# 5564768 (transketolase), Aedes aegypti [Q17CT0]

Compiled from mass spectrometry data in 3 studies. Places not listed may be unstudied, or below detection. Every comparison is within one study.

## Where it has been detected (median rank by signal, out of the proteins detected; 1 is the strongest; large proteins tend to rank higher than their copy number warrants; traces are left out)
midgut  no. 49 of 2900 (1 study)
embryo (Aedes aegypti with Wolbachia pipientis)  no. 37 of 1000 (1 study)
testis (Aedes aegypti with Wolbachia pipientis)  no. 200 of 2400 (1 study)
Aag-2 cells  no. 200 of 1400 (1 study)
Aag-2 cells (Aedes aegypti with Chikungunya virus)  no. 240 of 1300 (1 study)

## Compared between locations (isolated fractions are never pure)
early embryo vs testis [Aedes aegypti]: 2.5x higher (n=3)